Chlamydomonas reinhardtii CHLRE_03g179800v5 (Uncharacterized protein)

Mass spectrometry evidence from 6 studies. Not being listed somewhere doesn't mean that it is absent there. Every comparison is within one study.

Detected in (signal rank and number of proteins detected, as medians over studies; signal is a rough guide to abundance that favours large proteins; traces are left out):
• cultured cells	no. 1100 of 4400 (4 studies, 400 to 2100)

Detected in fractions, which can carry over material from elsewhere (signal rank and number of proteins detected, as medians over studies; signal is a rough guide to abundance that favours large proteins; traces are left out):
• thylakoids, BN-PAGE gel region	no. 180 of 820 (1 study)
• cultured cells, thylakoid membranes	no. 360 of 1300 (1 study)